Title: 3,7-Dimethyluric acid

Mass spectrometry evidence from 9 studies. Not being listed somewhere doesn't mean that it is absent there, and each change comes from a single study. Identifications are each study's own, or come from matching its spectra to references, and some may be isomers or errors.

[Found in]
blood plasma (Homo sapiens) | 5 studies
feces (Homo sapiens) | 2 studies
urine (Homo sapiens) | 2 studies
kidney (Mus musculus) | 1 study
feces (microbial community with Homo sapiens) | 1 study

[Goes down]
4-day vegetarian diet vs habitual omnivorous diet [urine of healthy omnivorous adult women]: 22x (n=35)